Proteins in extracellular vesicles from human mesenchymal stromal cells carrying the yeast yCD::UPRT suicide gene (rows 1–310 of 2176)

Human mesenchymal stromal cells were transduced with a retrovirus carrying a fusion of yeast cytosine deaminase and uracil phosphoribosyltransferase (yCD::UPRT). This enzyme converts the harmless prodrug 5-fluorocytosine into the anticancer drug 5-fluorouracil and its nucleotides. Vesicles were collected from supplement-free conditioned medium by tangential flow filtration, and their proteins were measured by label-free mass spectrometry. Such vesicles are being studied as carriers that deliver the enzyme into pancreatic cancer cells.

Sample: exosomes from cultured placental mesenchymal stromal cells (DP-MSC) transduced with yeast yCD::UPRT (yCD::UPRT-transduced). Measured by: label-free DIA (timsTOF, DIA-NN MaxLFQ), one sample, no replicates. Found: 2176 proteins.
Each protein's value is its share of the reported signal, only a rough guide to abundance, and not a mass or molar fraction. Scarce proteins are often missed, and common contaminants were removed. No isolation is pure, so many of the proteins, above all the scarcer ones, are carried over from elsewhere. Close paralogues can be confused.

| rank | gene | name | abundance (ppm) | known location |
| --- | --- | --- | --- | --- |
| 1 | SPARC | SPARC | 33000 | secreted and extracellular space |
| 2 | FN1 | Fibronectin | 32000 | secreted and extracellular space |
| 3 | COL1A2 | Collagen alpha-2(I) chain | 29000 | secreted and extracellular space |
| 4 | COL1A1 | Collagen alpha-1(I) chain | 20000 | secreted and extracellular space |
| 5 | FSTL1 | Follistatin-related protein 1 | 19000 | secreted |
| 6 | THBS1 | Thrombospondin-1 | 17000 | secreted and cell surface |
| 7 | BGN | Biglycan | 16000 | secreted and extracellular space |
| 8 | MMP2 | 72 kDa type IV collagenase | 16000 | secreted and extracellular space |
| 9 | SERPINE1 | Plasminogen activator inhibitor 1 | 16000 | secreted |
| 10 | TIMP1 | Metalloproteinase inhibitor 1 | 14000 | secreted |
| 11 | CALU | Calumenin | 12000 | endoplasmic reticulum and Golgi |
| 12 | COL15A1 | Collagen alpha-1(XV) chain | 11000 | secreted and extracellular space |
| 13 | LGALS3BP | Galectin-3-binding protein | 11000 | secreted and extracellular space |
| 14 | COL3A1 | Collagen alpha-1(III) chain | 9800 | secreted and extracellular space |
| 15 | VIM | Vimentin | 9500 | cytoplasm and cytoskeleton |
| 16 | C1S | Complement C1s subcomponent | 9400 | secreted and cell surface |
| 17 | COL6A3 | Collagen alpha-3(VI) chain | 8800 | secreted and extracellular space |
| 18 | COL6A1 | Collagen alpha-1(VI) chain | 8700 | secreted and extracellular space |
| 19 | PCOLCE | Procollagen C-endopeptidase enhancer 1 | 8600 | secreted |
| 20 | LDHA | L-lactate dehydrogenase A chain | 8400 | cytoplasm |
| 21 | LAMA4 | Laminin subunit alpha-4 | 8400 | secreted and extracellular space |
| 22 | ACTG2 | Actin, gamma-enteric smooth muscle | 8300 | cytoplasm and cytoskeleton |
| 23 | DKK3 | Dickkopf-related protein 3 | 8100 | secreted |
| 24 | VCAN | Versican core protein | 8000 | secreted and extracellular space |
| 25 | FBN1 | Fibrillin-1 | 7600 | secreted and extracellular space |
| 26 | COL6A2 | Collagen alpha-2(VI) chain | 7100 | secreted and extracellular space |
| 27 | QSOX1 | Sulfhydryl oxidase 1 | 6800 | Golgi and secreted |
| 28 | FBLN1 | Fibulin-1 | 6800 | secreted and extracellular space |
| 29 | C1R | Complement C1r subcomponent | 6500 | secreted and cell surface |
| 30 | HSPG2 | Basement membrane-specific heparan sulfate proteoglycan core protein | 5800 | secreted and extracellular space |
| 31 | IGFBP7 | Insulin-like growth factor-binding protein 7 | 5500 | secreted |
| 32 | COL5A1 | Collagen alpha-1(V) chain | 5500 | secreted and extracellular space |
| 33 | S100A6 | Protein S100-A6 | 5400 | nucleus and cytoplasm |
| 34 | CLU | Clusterin | 5400 | secreted and cytoplasm |
| 35 | DCN | Decorin | 5300 | secreted and extracellular space |
| 36 | LAMC1 | Laminin subunit gamma-1 | 5200 | secreted and extracellular space |
| 37 | PTX3 | Pentraxin-related protein PTX3 | 5100 | secreted |
| 38 | LAMB1 | Laminin subunit beta-1 | 5100 | secreted and extracellular space |
| 39 | LUM | Lumican | 4900 | secreted and extracellular space |
| 40 | PFN1 | Profilin-1 | 4800 | cytoplasm and cytoskeleton |
| 41 | ALDOA | Fructose-bisphosphate aldolase A | 4800 | cytoplasm and myofibril |
| 42 | SERPINE2 | Glia-derived nexin | 4700 | secreted and extracellular space |
| 43 | SERPING1 | Plasma protease C1 inhibitor | 4400 | secreted |
| 44 | COL12A1 | Collagen alpha-1(XII) chain | 4400 | secreted and extracellular space |
| 45 | SERPINF1 | Pigment epithelium-derived factor | 4400 | secreted and melanosome |
| 46 | MFGE8 | Lactadherin | 4400 | membrane and secreted |
| 47 | PKM | Pyruvate kinase PKM | 4300 | cytoplasm and nucleus |
| 48 | SDC4 | Syndecan-4 | 4200 | membrane and secreted |
| 49 | GPC1 | Glypican-1 | 4100 | cell membrane and endosome |
| 50 | ACTB/ACTG1 | Actin, cytoplasmic 1 | 4000 | cytoplasm and cytoskeleton |
| 51 | FLNA | Filamin-A | 4000 | cytoplasm and cell cortex |
| 52 | TPI1 | Triosephosphate isomerase | 3900 | cytoplasm |
| 53 | LGALS1 | Galectin-1 | 3900 | secreted and extracellular space |
| 54 | IGFBP6 | Insulin-like growth factor-binding protein 6 | 3800 | secreted |
| 55 | LTBP2 | Latent-transforming growth factor beta-binding protein 2 | 3800 | secreted and extracellular space |
| 56 | MASP1 | Mannan-binding lectin serine protease 1 | 3700 | secreted |
| 57 | CD44 | CD44 antigen | 3600 | cell membrane and cell projection |
| 58 | ECM1 | Extracellular matrix protein 1 | 3600 | secreted and extracellular space |
| 59 | CTHRC1 | Collagen triple helix repeat-containing protein 1 | 3600 | secreted and extracellular space |
| 60 | TGFBI | Transforming growth factor-beta-induced protein ig-h3 | 3400 | secreted and extracellular space |
| 61 | ACTN1 | Alpha-actinin-1 | 3400 | cytoplasm and cytoskeleton |
| 62 | PSMA1 | Proteasome subunit alpha type-1 | 3300 | cytoplasm and nucleus |
| 63 | CCN2 | CCN family member 2 | 3200 | secreted and extracellular space |
| 64 | POSTN | Periostin | 3200 | Golgi and secreted |
| 65 | THBS2 | Thrombospondin-2 | 3100 |  |
| 66 | SERPINA3 | Alpha-1-antichymotrypsin | 3100 | secreted |
| 67 | PSMA7 | Proteasome subunit alpha type-7 | 3000 | cytoplasm and nucleus |
| 68 | COL5A2 | Collagen alpha-2(V) chain | 3000 | secreted and extracellular space |
| 69 | PPIB | Peptidyl-prolyl cis-trans isomerase B | 2900 | virion and endoplasmic reticulum |
| 70 | RPS27A | Ubiquitin-ribosomal protein eS31 fusion protein | 2800 | cytoplasm and nucleus |
| 71 | YWHAE | 14-3-3 protein epsilon | 2800 | nucleus and cytoplasm |
| 72 | CD248 | Endosialin | 2800 | membrane |
| 73 | SDC1 | Syndecan-1 | 2700 | membrane and secreted |
| 74 | ACTBL2 | Beta-actin-like protein 2 | 2700 | cytoplasm and cytoskeleton |
| 75 | TGFB1 | Transforming growth factor beta-1 proprotein | 2700 | secreted and extracellular space |
| 76 | HSPA8 | Heat shock cognate 71 kDa protein | 2700 | cytoplasm and melanosome |
| 77 | PSMB4 | Proteasome subunit beta type-4 | 2700 | cytoplasm and nucleus |
| 78 | ACTN4 | Alpha-actinin-4 | 2700 | nucleus and cytoplasm |
| 79 | PDIA3 | Protein disulfide-isomerase A3 | 2600 | endoplasmic reticulum and melanosome |
| 80 | CST3 | Cystatin-C | 2600 | secreted |
| 81 | PXDN | Peroxidasin homolog | 2600 | secreted and extracellular space |
| 82 | B2M | Beta-2-microglobulin | 2600 | secreted and cell surface |
| 83 | LDHB | L-lactate dehydrogenase B chain | 2500 | cytoplasm and mitochondrion |
| 84 | PRDX6 | Peroxiredoxin-6 | 2500 | cytoplasm and lysosome |
| 85 | CLSTN1 | Calsyntenin-1 | 2500 | postsynaptic cell membrane and endoplasmic reticulum |
| 86 | GSN | Gelsolin | 2500 | cytoplasm and cytoskeleton |
| 87 | FBN2 | Fibrillin-2 | 2400 | secreted and extracellular space |
| 88 | SH3BGRL3 | SH3 domain-binding glutamic acid-rich-like protein 3 | 2400 | cytoplasm and cytosol |
| 89 | GAS6 | Growth arrest-specific protein 6 | 2400 | secreted |
| 90 | RTN4 | Reticulon-4 | 2400 | endoplasmic reticulum and cell membrane |
| 91 | CCDC80 | Coiled-coil domain-containing protein 80 | 2400 | secreted and extracellular space |
| 92 | IGFBP5 | Insulin-like growth factor-binding protein 5 | 2300 | secreted and cytoplasm |
| 93 | IGFBP4 | Insulin-like growth factor-binding protein 4 | 2200 | secreted |
| 94 | FTL | Ferritin light chain | 2200 | cytoplasmic vesicle and autophagosome |
| 95 | AXL | Tyrosine-protein kinase receptor UFO | 2200 | cell membrane |
| 96 | PSMB6 | Proteasome subunit beta type-6 | 2100 | cytoplasm and nucleus |
| 97 | MDH1 | Malate dehydrogenase, cytoplasmic | 2100 | cytoplasm and cytosol |
| 98 | TIMP2 | Metalloproteinase inhibitor 2 | 2100 | secreted |
| 99 | IGFBP3 | Insulin-like growth factor-binding protein 3 | 2100 | secreted and nucleus |
| 100 | ANXA2 | Annexin A2 | 2100 | secreted and extracellular space |
| 101 | P4HB | Protein disulfide-isomerase | 2000 | endoplasmic reticulum and melanosome |
| 102 | VCAM1 | Vascular cell adhesion protein 1 | 2000 | cell membrane and secreted |
| 103 | GREM1 | Gremlin-1 | 2000 | secreted |
| 104 | HAPLN1 | Hyaluronan and proteoglycan link protein 1 | 2000 | secreted and extracellular space |
| 105 | NME2P1/NME2 | Putative nucleoside diphosphate kinase | 2000 |  |
| 106 | NUCB1 | Nucleobindin-1 | 1900 | Golgi and cytoplasm |
| 107 | TAGLN | Transgelin | 1900 | cytoplasm |
| 108 | PLOD1 | Procollagen-lysine,2-oxoglutarate 5-dioxygenase 1 | 1900 | rough endoplasmic reticulum membrane |
| 109 | PLOD3 | Multifunctional procollagen lysine hydroxylase and glycosyltransferase LH3 | 1900 | rough endoplasmic reticulum and endoplasmic reticulum |
| 110 | PAPPA | Pappalysin-1 | 1800 | secreted |
| 111 | HSP90AB1 | Heat shock protein HSP 90-beta | 1800 | cytoplasm and melanosome |
| 112 | BASP1 | Brain acid soluble protein 1 | 1800 | cell membrane and cell projection |
| 113 | ITGBL1 | Integrin beta-like protein 1 | 1800 | secreted |
| 114 | LRP1 | Prolow-density lipoprotein receptor-related protein 1 | 1800 | cell membrane and membrane |
| 115 | YWHAZ | 14-3-3 protein zeta/delta | 1800 | cytoplasm and melanosome |
| 116 | PPIA | Peptidyl-prolyl cis-trans isomerase A | 1700 | cytoplasm and secreted |
| 117 | NID1 | Nidogen-1 | 1700 | secreted and extracellular space |
| 118 | VCL | Vinculin | 1700 | cell membrane and cell junction |
| 119 | RCN1 | Reticulocalbin-1 | 1700 | endoplasmic reticulum |
| 120 | VASN | Vasorin | 1700 | membrane and secreted |
| 121 | PLOD2 | Procollagen-lysine,2-oxoglutarate 5-dioxygenase 2 | 1600 | rough endoplasmic reticulum membrane |
| 122 | PSMA5 | Proteasome subunit alpha type-5 | 1600 | cytoplasm and nucleus |
| 123 | PSMA6 | Proteasome subunit alpha type-6 | 1600 | cytoplasm and nucleus |
| 124 | PSMA4 | Proteasome subunit alpha type-4 | 1600 | cytoplasm and nucleus |
| 125 | ANXA5 | Annexin A5 | 1600 |  |
| 126 | PSAT1 | Phosphoserine aminotransferase | 1600 |  |
| 127 | COL2A1/COL5A2 | Collagen alpha-1(II) chain | 1500 | secreted and extracellular space |
| 128 | TKT | Transketolase | 1500 |  |
| 129 | UCHL1 | Ubiquitin carboxyl-terminal hydrolase isozyme L1 | 1500 | cytoplasm and endoplasmic reticulum |
| 130 | GAPDH | Glyceraldehyde-3-phosphate dehydrogenase | 1500 | cytoplasm and cytosol |
| 131 | LTBP1 | Latent-transforming growth factor beta-binding protein 1 | 1500 | secreted and extracellular space |
| 132 | ENO1 | Alpha-enolase | 1500 | cytoplasm and cell membrane |
| 133 | LAMB2 | Laminin subunit beta-2 | 1500 | secreted and extracellular space |
| 134 | ARPC4 | Actin-related protein 2/3 complex subunit 4 | 1400 | cytoplasm and cytoskeleton |
| 135 | PGK1 | Phosphoglycerate kinase 1 | 1400 | cytoplasm and cytosol |
| 136 | FTH1 | Ferritin heavy chain | 1400 | cytoplasm and lysosome |
| 137 | MYL6 | Myosin light polypeptide 6 | 1400 |  |
| 138 | PSAP | Prosaposin | 1400 | lysosome and secreted |
| 139 | CUTA | Protein CutA | 1300 |  |
| 140 | C4B | Complement C4-B | 1300 | secreted and synapse |
| 141 | MSN | Moesin | 1300 | cell membrane and cytoplasm |
| 142 | EMILIN1 | EMILIN-1 | 1300 | secreted and extracellular space |
| 143 | TXN | Thioredoxin | 1300 | nucleus and cytoplasm |
| 144 | AGRN | Agrin | 1300 | secreted and extracellular space |
| 145 | ORM1 | Alpha-1-acid glycoprotein 1 | 1300 | secreted |
| 146 | HSPA5 | Endoplasmic reticulum chaperone BiP | 1300 | endoplasmic reticulum and melanosome |
| 147 | KCTD12 | BTB/POZ domain-containing protein KCTD12 | 1300 | presynaptic cell membrane and postsynaptic cell membrane |
| 148 | EFEMP1 | EGF-containing fibulin-like extracellular matrix protein 1 | 1200 | secreted and extracellular space |
| 149 | S100A11 | Protein S100-A11 | 1200 | cytoplasm and nucleus |
| 150 | PTGDS | Prostaglandin-H2 D-isomerase | 1200 | rough endoplasmic reticulum and nucleus |
| 151 | TRAP1 | Heat shock protein 75 kDa, mitochondrial | 1200 | mitochondrion |
| 152 | PLEC | Plectin | 1200 | cytoplasm and cytoskeleton |
| 153 | LGALS3 | Galectin-3 | 1200 | cytoplasm and nucleus |
| 154 | ARPC2 | Actin-related protein 2/3 complex subunit 2 | 1200 | cytoplasm and cytoskeleton |
| 155 | ANGPTL4 | Angiopoietin-related protein 4 | 1200 | secreted and extracellular space |
| 156 | SPOCK1 | Testican-1 | 1200 | secreted and extracellular space |
| 157 | CFH | Complement factor H | 1200 | secreted |
| 158 | TUBA1C | Tubulin alpha-1C chain | 1200 | cytoplasm and cytoskeleton |
| 159 | APCS | Serum amyloid P-component | 1200 | secreted |
| 160 | SVEP1 | Sushi, von Willebrand factor type A, EGF and pentraxin domain-containing protein 1 | 1100 | secreted and nucleus |
| 161 | HSPA6 | Heat shock 70 kDa protein 6 | 1100 |  |
| 162 | SEMA3C | Semaphorin-3C | 1100 | secreted |
| 163 | C3 | Complement C3 | 1100 | secreted and cell surface |
| 164 | YWHAG | 14-3-3 protein gamma | 1100 | cytoplasm and cytosol |
| 165 | EFEMP2 | EGF-containing fibulin-like extracellular matrix protein 2 | 1100 | secreted and extracellular space |
| 166 | SFN | 14-3-3 protein sigma | 1100 | cytoplasm and nucleus |
| 167 | TNC | Tenascin | 1100 | secreted and extracellular space |
| 168 | HSP90B1 | Endoplasmin | 1100 | endoplasmic reticulum and sarcoplasmic reticulum lumen |
| 169 | FBLN5 | Fibulin-5 | 1100 | secreted and extracellular space |
| 170 | HEXB | Beta-hexosaminidase subunit beta | 1100 | lysosome and cytoplasmic vesicle |
| 171 | NBL1 | Neuroblastoma suppressor of tumorigenicity 1 | 1100 | secreted |
| 172 | PSMB5 | Proteasome subunit beta type-5 | 1000 | cytoplasm and nucleus |
| 173 | CALD1 | Caldesmon | 1000 | cytoplasm and cytoskeleton |
| 174 | SERPINH1 | Serpin H1 | 1000 | endoplasmic reticulum |
| 175 | PSMB1 | Proteasome subunit beta type-1 | 1000 | cytoplasm and nucleus |
| 176 | GALNT5 | Polypeptide N-acetylgalactosaminyltransferase 5 | 1000 | Golgi |
| 177 | GSTP1 | Glutathione S-transferase P | 1000 | cytoplasm and mitochondrion |
| 178 | LAMA2 | Laminin subunit alpha-2 | 1000 | secreted and extracellular space |
| 179 | PTK7 | Inactive tyrosine-protein kinase 7 | 1000 | membrane and cell junction |
| 180 | RCN3 | Reticulocalbin-3 | 1000 | endoplasmic reticulum |
| 181 | RPL10A | Large ribosomal subunit protein uL1 | 1000 | cytoplasm |
| 182 | AEBP1 | Adipocyte enhancer-binding protein 1 | 1000 | secreted and cytoplasm |
| 183 | VCP | Transitional endoplasmic reticulum ATPase | 990 | cytoplasm and cytosol |
| 184 | PRDX1 | Peroxiredoxin-1 | 990 | cytoplasm and melanosome |
| 185 | MAMDC2 | MAM domain-containing protein 2 | 950 | secreted and extracellular space |
| 186 | SOD1 | Superoxide dismutase [Cu-Zn] | 930 | cytoplasm and nucleus |
| 187 | EDIL3 | EGF-like repeat and discoidin I-like domain-containing protein 3 | 930 | secreted |
| 188 | ANXA1 | Annexin A1 | 920 | nucleus and cytoplasm |
| 189 | LAMP2 | Lysosome-associated membrane glycoprotein 2 | 920 | lysosome and endosome membrane |
| 190 | TNFRSF11B | Tumor necrosis factor receptor superfamily member 11B | 920 | secreted |
| 191 | EEF1A1/EEF1A1P5 | Elongation factor 1-alpha 1 | 900 | cytoplasm and nucleus |
| 192 | CALM1/CALM2/CALM3 | Calmodulin-1 | 890 | cytoplasm and cytoskeleton |
| 193 | ATRN | Attractin | 880 | cell membrane and secreted |
| 194 | COMP | Cartilage oligomeric matrix protein | 870 | secreted and extracellular space |
| 195 | THY1 | Thy-1 membrane glycoprotein | 860 | cell membrane |
| 196 | PPBP | Platelet basic protein | 860 | secreted |
| 197 | CALR | Calreticulin | 850 | endoplasmic reticulum and cytoplasm |
| 198 | IGF2 | Insulin-like growth factor 2 | 850 | secreted |
| 199 | FLNC | Filamin-C | 850 | cytoplasm and membrane |
| 200 | SEMA7A | Semaphorin-7A | 850 | cell membrane |
| 201 | GPI | Glucose-6-phosphate isomerase | 850 | cytoplasm and secreted |
| 202 | GDI2 | Rab GDP dissociation inhibitor beta | 840 | cytoplasm and membrane |
| 203 | WNT5A | Protein Wnt-5a | 840 | secreted and extracellular space |
| 204 | H2BC5/H2BC14 | Histone H2B type 1-D | 820 | nucleus and chromosome |
| 205 | NME1 | Nucleoside diphosphate kinase A | 810 | cytoplasm and nucleus |
| 206 | LMNA | Prelamin-A/C | 780 | nucleus and nucleoplasm |
| 207 | ARPC5 | Actin-related protein 2/3 complex subunit 5 | 780 | cytoplasm and cytoskeleton |
| 208 | CLEC11A | C-type lectin domain family 11 member A | 780 | cytoplasm and secreted |
| 209 | MAN1A1 | Mannosyl-oligosaccharide 1,2-alpha-mannosidase IA | 780 | Golgi |
| 210 | CLSTN2 | Calsyntenin-2 | 780 | postsynaptic cell membrane and endoplasmic reticulum |
| 211 | RPLP0 | Large ribosomal subunit protein uL10 | 780 | nucleus and cytoplasm |
| 212 | COL14A1 | Collagen alpha-1(XIV) chain | 770 | secreted and extracellular space |
| 213 | FST | Follistatin | 770 | secreted and nucleus |
| 214 | NRP1 | Neuropilin-1 | 770 | secreted and mitochondrion |
| 215 | PLXDC2 | Plexin domain-containing protein 2 | 770 | membrane |
| 216 | TLN1 | Talin-1 | 760 | cell projection and ruffle membrane |
| 217 | SRPX2 | Sushi repeat-containing protein SRPX2 | 760 | secreted and cytoplasm |
| 218 | BLMH | Bleomycin hydrolase | 750 | cytoplasm and cytoplasmic granule |
| 219 | PSMA3 | Proteasome subunit alpha type-3 | 750 | cytoplasm and nucleus |
| 220 | OMD | Osteomodulin | 750 | secreted and extracellular space |
| 221 | S100A13 | Protein S100-A13 | 750 | cytoplasm and secreted |
| 222 | TALDO1 | Transaldolase | 750 | nucleus and cytoplasm |
| 223 | CTSB | Cathepsin B | 740 | lysosome and melanosome |
| 224 | CP | Ceruloplasmin | 740 | secreted |
| 225 | NME2 | Nucleoside diphosphate kinase B | 740 | cytoplasm and cell projection |
| 226 | CCT8 | T-complex protein 1 subunit theta | 730 | cytoplasm and cytoskeleton |
| 227 | MXRA5 | Matrix-remodeling-associated protein 5 | 730 | secreted |
| 228 | TPM4 | Tropomyosin alpha-4 chain | 730 | cytoplasm and cytoskeleton |
| 229 | FKBP10 | Peptidyl-prolyl cis-trans isomerase FKBP10 | 730 | endoplasmic reticulum |
| 230 | FUCA2 | Plasma alpha-L-fucosidase | 730 | secreted |
| 231 | CD63 | CD63 antigen | 710 | cell membrane and lysosome |
| 232 | BTD | Biotinidase | 710 | secreted and extracellular space |
| 233 | PRDX4 | Peroxiredoxin-4 | 710 | cytoplasm and endoplasmic reticulum |
| 234 | CTSD | Cathepsin D | 700 | lysosome and melanosome |
| 235 | CCN1 | CCN family member 1 | 700 | secreted |
| 236 | ANPEP | Aminopeptidase N | 700 | cell membrane |
| 237 | THBS3 | Thrombospondin-3 | 700 |  |
| 238 | PGAM1 | Phosphoglycerate mutase 1 | 700 |  |
| 239 | COL18A1 | Collagen alpha-1(XVIII) chain | 700 | secreted and extracellular space |
| 240 | PRKCSH | Glucosidase 2 subunit beta | 700 | endoplasmic reticulum |
| 241 | SDCBP | Syntenin-1 | 690 | cell junction and focal adhesion |
| 242 | MARCKS | Myristoylated alanine-rich C-kinase substrate | 680 | cell membrane and cytoplasm |
| 243 | SPON1 | Spondin-1 | 680 | secreted and extracellular space |
| 244 | APEH | Acylamino-acid-releasing enzyme | 680 | cytoplasm |
| 245 | MYH9 | Myosin-9 | 680 | cytoplasm and cytoskeleton |
| 246 | AHNAK | Neuroblast differentiation-associated protein AHNAK | 670 | nucleus |
| 247 | VAT1 | Synaptic vesicle membrane protein VAT-1 homolog | 670 | cytoplasm and mitochondrion |
| 248 | TUBB/TUBB4B/TUBB3/… | Tubulin beta chain | 670 | cytoplasm and cytoskeleton |
| 249 | COL10A1 | Collagen alpha-1(X) chain | 670 | secreted and extracellular space |
| 250 | FKBP1A | Peptidyl-prolyl cis-trans isomerase FKBP1A | 660 | cytoplasm and cytosol |
| 251 | PTPRK | Receptor-type tyrosine-protein phosphatase kappa | 660 | cell junction and adherens junction |
| 252 | GOT1 | Aspartate aminotransferase, cytoplasmic | 660 | cytoplasm |
| 253 | YWHAB | 14-3-3 protein beta/alpha | 660 | cytoplasm and melanosome |
| 254 | OLFML3 | Olfactomedin-like protein 3 | 640 | secreted |
| 255 | APP | Amyloid-beta precursor protein | 640 | cell membrane and membrane |
| 256 | MXRA8 | Matrix remodeling-associated protein 8 | 620 | cell membrane and cell junction |
| 257 | MVP | Major vault protein | 620 | cytoplasm and nucleus |
| 258 | RPS3 | Small ribosomal subunit protein uS3 | 620 | cytoplasm and nucleus |
| 259 | ACTR3 | Actin-related protein 3 | 620 | cytoplasm and cytoskeleton |
| 260 | COL4A2 | Collagen alpha-2(IV) chain | 620 | secreted and extracellular space |
| 261 | ABI3BP | Target of Nesh-SH3 | 610 | secreted |
| 262 | EEF2 | Elongation factor 2 | 610 | cytoplasm and nucleus |
| 263 | SH3BGRL | Adapter SH3BGRL | 600 | cytoplasm and cytosol |
| 264 | S100A9 | Protein S100-A9 | 600 | secreted and cytoplasm |
| 265 | TPM1 | Tropomyosin alpha-1 chain | 590 | cytoplasm and cytoskeleton |
| 266 | LTA4H | Leukotriene A-4 hydrolase | 590 | cytoplasm |
| 267 | STC2 | Stanniocalcin-2 | 590 | secreted |
| 268 | PSMB8 | Proteasome subunit beta type-8 | 590 | cytoplasm and nucleus |
| 269 | PLTP | Phospholipid transfer protein | 590 | secreted and nucleus |
| 270 | NUCB2 | Nucleobindin-2 | 580 | Golgi and membrane |
| 271 | COL7A1 | Collagen alpha-1(VII) chain | 580 | secreted and extracellular space |
| 272 | MFAP2 | Microfibrillar-associated protein 2 | 580 | secreted and extracellular space |
| 273 | ALCAM | CD166 antigen | 580 | cell membrane and cell projection |
| 274 | GSS | Glutathione synthetase | 580 |  |
| 275 | GSR | Glutathione reductase, mitochondrial | 580 | mitochondrion and cytoplasm |
| 276 | INHBA | Inhibin beta A chain | 580 | secreted |
| 277 | LOXL2 | Lysyl oxidase homolog 2 | 570 | secreted and extracellular space |
| 278 | JCHAIN | Immunoglobulin J chain | 570 | secreted |
| 279 | CD109 | CD109 antigen | 570 | cell membrane |
| 280 | PRNP | Major prion protein | 570 | cell membrane and Golgi |
| 281 | PSMB3 | Proteasome subunit beta type-3 | 560 | cytoplasm and nucleus |
| 282 | ARHGDIA | Rho GDP-dissociation inhibitor 1 | 560 | cytoplasm |
| 283 | SERPINB6 | Serpin B6 | 560 | cytoplasm |
| 284 | TXNRD1 | Thioredoxin reductase 1, cytoplasmic | 550 | cytoplasm and nucleus |
| 285 | CTSK | Cathepsin K | 550 | lysosome and secreted |
| 286 | ACLY | ATP-citrate synthase | 550 | cytoplasm and cytosol |
| 287 | PSME1 | Proteasome activator complex subunit 1 | 540 |  |
| 288 | CARS1 | Cysteine--tRNA ligase, cytoplasmic | 540 | cytoplasm |
| 289 | MAP4 | Microtubule-associated protein 4 | 540 | cytoplasm and cytoskeleton |
| 290 | PARK7 | Parkinson disease protein 7 | 530 | cell membrane and cytoplasm |
| 291 | MMRN1 | Multimerin-1 | 530 | secreted |
| 292 | HTRA1 | Serine protease HTRA1 | 530 | cell membrane and secreted |
| 293 | HSPB1 | Heat shock protein beta-1 | 520 | cytoplasm and nucleus |
| 294 | FAT1 | Protocadherin Fat 1 | 520 | cell membrane and nucleus |
| 295 | DNASE2 | Deoxyribonuclease-2-alpha | 510 | lysosome |
| 296 | FAP | Prolyl endopeptidase FAP | 510 | cell surface and cell membrane |
| 297 | PDLIM1 | PDZ and LIM domain protein 1 | 510 | cytoplasm and cytoskeleton |
| 298 | FLNB | Filamin-B | 510 | cytoplasm and cell cortex |
| 299 | SLC1A5 | Neutral amino acid transporter B(0) | 510 | cell membrane and melanosome |
| 300 | UGP2 | UTP--glucose-1-phosphate uridylyltransferase | 510 | cytoplasm |
| 301 | LAP3 | Cytosol aminopeptidase | 500 | cytoplasm |
| 302 | FSCN1 | Fascin | 500 | cytoplasm and cytosol |
| 303 | PSMB2 | Proteasome subunit beta type-2 | 500 | cytoplasm and nucleus |
| 304 | NID2 | Nidogen-2 | 500 | secreted and extracellular space |
| 305 | ANXA6 | Annexin A6 | 500 | cytoplasm and melanosome |
| 306 | MRC2 | C-type mannose receptor 2 | 500 | membrane |
| 307 | NT5E | 5'-nucleotidase | 490 | cell membrane |
| 308 | ADAMTS1 | A disintegrin and metalloproteinase with thrombospondin motifs 1 | 490 | secreted and extracellular space |
| 309 | DPP3 | Dipeptidyl peptidase 3 | 490 | cytoplasm and cytosol |
| 310 | HSPA4 | Heat shock 70 kDa protein 4 | 490 | cytoplasm |

The most abundant proteins are secreted extracellular matrix and matricellular proteins such as SPARC, fibronectin, type I, III and VI collagens, thrombospondin-1, biglycan and MMP2, which is typical of stromal-cell secretions. This suggests that a filtration-based vesicle preparation also carries soluble proteins from the conditioned medium. Vesicle-associated proteins such as lactadherin (MFGE8), galectin-3-binding protein and syndecan-4 are also prominent.